**ATP synthase-associated protein, putative (PF3D7_1303000), Plasmodium falciparum**

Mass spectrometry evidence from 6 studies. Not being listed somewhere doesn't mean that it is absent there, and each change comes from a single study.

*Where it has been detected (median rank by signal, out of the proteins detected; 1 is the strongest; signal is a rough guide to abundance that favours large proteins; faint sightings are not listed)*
• stage V gametocytes	#340 of 2300 (1 study)
• gametocytes	#820 of 4300 (1 study)
• cultured cells	#1700 of 3900 (2 studies, 1200 to 2200)
• cultured cells (Plasmodium falciparum with Homo sapiens)	#1500 of 2600 (1 study)
• asexual blood stage (Plasmodium falciparum with Homo sapiens)	#3100 of 5900 (1 study)

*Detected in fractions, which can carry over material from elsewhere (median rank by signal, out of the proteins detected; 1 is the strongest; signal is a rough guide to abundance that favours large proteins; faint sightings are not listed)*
• gametocytes, 25-35% sucrose fraction	#480 of 1600 (1 study)

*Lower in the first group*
• Plasmodium falciparum gametocytes in cultured human red blood cells; GD1 knockout vs wild type, day 5: 1.8× (n=5)